# LOC100784236 (Tubulin beta chain) in Glycine max [I1K2Y0]

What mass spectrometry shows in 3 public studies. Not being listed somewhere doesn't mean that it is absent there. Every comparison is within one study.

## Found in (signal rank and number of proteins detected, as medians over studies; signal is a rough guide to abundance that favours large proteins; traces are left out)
- leaf (Glycine max with Tetranychus urticae)	rank 270 of 840 (1 study)
- root	rank 800 of 5500 (1 study)
- alternative protein food	rank 870 of 4300 (1 study)

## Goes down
- Tetranychus urticae infestation (21 days) vs not infested, in leaves of soybean plants (Glycine max): 2.8× (n=3)